## Danio rerio eppk1 (Epiplakin 1)

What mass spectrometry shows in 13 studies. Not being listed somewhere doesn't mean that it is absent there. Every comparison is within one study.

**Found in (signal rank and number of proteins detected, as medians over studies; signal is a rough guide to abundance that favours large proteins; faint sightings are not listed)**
  atrium | rank 280 of 5300 (1 study)
  ventricle | rank 300 of 5000 (1 study)
  larval trunk | rank 340 of 5700 (1 study)
  gastrointestinal tract | rank 320 of 1700 (1 study)
  sperm | rank 540 of 4700 (1 study)
  liver | rank 520 of 3000 (2 studies, 250 to 790)
  embryo | rank 410 of 1500 (1 study)
  testis | rank 380 of 1100 (1 study)
  gut | rank 300 of 480 (1 study)
  eye | rank 590 of 1700 (2 studies, 320 to 860)
  heart | rank 660 of 1200 (1 study)
  endothelial cells | rank 1200 of 2000 (1 study)

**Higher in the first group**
  bbs1 knockout vs wild type — whole eyes of adult zebrafish — 2.8× (n=4)

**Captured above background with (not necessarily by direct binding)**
  half-decellularized vs native whole ventricles — ventricles of adult zebrafish hearts — 2.1× (n=3)